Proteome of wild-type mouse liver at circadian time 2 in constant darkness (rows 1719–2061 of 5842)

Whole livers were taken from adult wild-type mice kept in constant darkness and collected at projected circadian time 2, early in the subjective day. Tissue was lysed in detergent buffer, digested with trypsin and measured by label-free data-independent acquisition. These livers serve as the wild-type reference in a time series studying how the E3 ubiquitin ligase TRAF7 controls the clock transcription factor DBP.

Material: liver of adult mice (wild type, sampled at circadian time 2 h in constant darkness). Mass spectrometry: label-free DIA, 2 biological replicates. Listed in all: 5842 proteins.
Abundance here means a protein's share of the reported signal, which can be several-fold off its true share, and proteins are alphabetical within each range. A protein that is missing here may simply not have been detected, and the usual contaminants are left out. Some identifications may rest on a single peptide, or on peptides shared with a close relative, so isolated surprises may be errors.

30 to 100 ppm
1110065P20Rik
2810459M11Rik
Aarsd1
Abcb10
Abhd3
Acsf3
Acss3
Acta1
Ado
Agfg2
Ago2
Agt
Ahcyl1
Aifm2
Akap1
Akr1c20
Alg5
Ambp
Ank1
Ankrd17
Anxa11
Ap1m1
Api5
Apip
Apoc4
Arfgap2
Arfip1
Arhgef1
Arl1
Arl2
Armc6
Arsb
Asgr2
Asph
Atg7
Atl3
Atp13a1
Atp6v1b2
Atp6v1e1
Atxn2
Azgp1
Bpgm
C5
C8b
Ca8
Cacybp
Cad
Capn2
Casp6
Cast
Ccdc22
Cd47
Cdc42bpb
Celf1
Cers2
Cfb
Cgn
Chm
Chpt1
Clec4f
Clic4
Coa7
Col6a1
Col6a2
Copg2
Cops3
Coq3
Coro1c
Cpne1
Crkl
Csde1
Csnk1a1
Csnk2b
Ctsf
Ctsh
Cul1
Cul2
Cutc
Cyfip1
Cyp2c68
Cyp4a12b
Cyp4f13
Czib
Dap3
Dcaf11
Ddi1
Ddx49
Derl2
Dhrs7b
Dhx15
Dkc1
Dmac1
Dnajc19
Dpy19l1
Dpy30
Drg1
Ece1
Eefsec
Eif1ax
Eif2b1
Eif3l
Eif3m
Eloc
Emc2
Epn1
Eps8l2
Ero1b
Etnk2
Faf1
Fermt3
Fkbp8
Flad1
Flii
Flot2
Ftl1
G3bp2
Gart
Gba1
Glrx2
Gm2a
Gmpr2
Gna11
Gng12
Gnpda1
Gns
Gpcpd1
Gpx3
Gstm5
H1-1
Habp4
Hars1
Hbb-bh1
HBB1
Hbs1l
Hdac1
Hdhd2
Hexb
Hnrnpa1
Hnrnpr
Hnrnpul1
Hpn
Huwe1
Iba57
Idh3g
Idnk
Igbp1
Ilvbl
Ipo5
Itga1
Itih2
Itih4
Jpt2
Khdrbs1
Kif1c
Kpna6
Lamtor2
Larp4
Lgals3bp
Lpp
Lrrc47
Lsm2
Lsm3
Lsm4
Lsr
Lss
Luc7l
Lum
Lyn
Man1a1
Man2b2
Man2c1
Map2k3
Mapk1
Marchf5
Mbl1
Mcts1
Mdp1
Mesd
Metap1
Mia2
Micos13
Mmaa
Mob1b/Mob1a
Mocos
Mon2
Mrpl1
Mrpl13
Mrpl22
Mrpl24
Mrpl37
Mrpl40
Mrpl41
Mrpl45
Mrpl47
Mrpl53
Mrps16
Mrps28
Mrps6
Mtap
Mtnd5
Mtor
Mtx2
Myo1c
Myo6
Nap1l1
Napsa
Ndufa2
Ndufa3
Ndufaf2
Ndufb2
Nedd8
Nfib
Nln
Nolc1
Nop56
Npepl1
Npepps
Nploc4
Numb
Ociad1
Orm1
Osbp
Osbpl9
Ostf1
Otub1
Oxa1l
Pacsin2
Pacsin3
Pafah1b1
Paip1
Palld
Palmd
Pals2
Pard3
Pcbd2
Pcdh1
Pdcd6
Pde12
Pdhx
Pdk1
Pdxdc1
Pex11b
Pgm3
Pir
Pitrm1
Pkp2
Plaa
Plpp3
Polr2c
Ppp6c
Prkar1a
Prpf19
Prpf6
Prxl2b
Ptges2
Ptpn11
Ptpn6
Purb
Pym1
Rab21
Rab9a
Rad23a
Ralb
Rbbp4
Rbm14
Rbm15b
Rbpms2
Rdh13
Rdh9
Retreg3
Rhot1
Rnaset2a/Rnaset2b
Rpl22l1
Rps29
Samhd1
Scarb1
Sco1
Sco2
Sec13
Sec16a
Sec23ip
Sec61g
Sfxn5
Sgpl1
Sgpp1
Sirt5
Skp1
Slc25a23
Slc25a25
Slc25a45
Slc35d1
Slc6a13
Snap29
Snrnp70
Snrpa1
Snrpd1
Snx5
Sphk2
Spta1
Sra1
Srsf4
Ssr3
Stard4
Steap3
Stom
Stoml2
Stt3b
Sub1
Sugct
Synj1
Tapbp
Tbc1d9b
Tbcel
Tfr2
Thrap3
Thtpa
Timm21
Timm23
Tmed4
Tmem254
Tnks1bp1
Tomm40
Txndc15
Txnrd2
Uba3
Ubap2l
Ube4a
Ubqln1
Uchl3
Ufsp2
Umps
Vac14
Vars2
Vmp1
Vps18
Vps25
Wipi2
Xpo1
Xpo7
Yars2
Yme1l1
Ythdf3
Zfyve1